Mus musculus Tnfrsf8 – Tumor necrosis factor receptor superfamily member 8

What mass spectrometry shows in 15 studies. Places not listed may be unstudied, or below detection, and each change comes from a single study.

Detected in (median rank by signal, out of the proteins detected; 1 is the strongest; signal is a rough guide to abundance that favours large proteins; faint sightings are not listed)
• Th2 cells — no. 1900 of 7200 (2 studies, 1700 to 2100)
• cytotoxic T cells — no. 2000 of 6700 (4 studies, 1500 to 2100)
• T cells — no. 3200 of 7400 (1 study)
• lymph node T cells — no. 4200 of 7000 (1 study)

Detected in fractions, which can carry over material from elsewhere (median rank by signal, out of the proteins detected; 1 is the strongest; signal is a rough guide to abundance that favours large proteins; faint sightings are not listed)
• T-cell blasts, exosomes — no. 450 of 3500 (1 study)
• cytotoxic T cells, extracellular vesicles — no. 440 of 1500 (1 study)

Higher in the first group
• primary CD4+ T cells from mice transduced with an empty vector; CD3/CD28 activation for 24 h vs non-stimulated, empty vector: 3.9-fold (n=4)
• primary CD4+ T cells from mice transduced with an empty vector; CD3/CD28 activation for 48 h vs non-stimulated, empty vector: 18-fold (n=4)
• mouse CD8 T cells activated and expanded in culture for 8 days; Dot1l knockout vs wild type: 6.8-fold (n=4)
• mouse CD8 T cells activated and expanded in culture for 8 days; SGC-0946 vs DMSO: quantified only in SGC-0946 (n=4)
• CD8+ T cells from wild-type mice; CD3/CD28 stimulation for 48 h vs not stimulated, Foxk1 knockout: quantified only in KO 48 h (n=4)
• murine T cells; hypoxia vs normoxia, wild type: 2.3-fold (n=4)
• in vitro-expanded IL-17-producing γδ T cells from mouse lymph nodes; IL-1β and IL-23 (psoriatic) vs IL-7 alone (homeostatic): 6.2-fold (n=12)

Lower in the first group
• primary B cells from mouse lymph nodes, activated in culture; rapamycin vs no rapamycin, both with anti-IgM + anti-CD40 + IL-4: quantified only in IgM+CD40+IL-4 (n=3)
• splenic B cells from adult C57BL/6J mice; fluvastatin pre-treatment vs none, both LPS + IL-4 in cholesterol-free medium: 4.2-fold (n=4)

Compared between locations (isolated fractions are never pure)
• Mus musculus T-cell blasts; exosomes vs parental cell lysate: 10-fold higher (n=3)
• Mus musculus T-cell blasts; TIS vs parental cell lysate: 13-fold higher (n=3)
• Mus musculus T-cell blasts; exosomes vs parental cell lysate: 210-fold higher (n=3)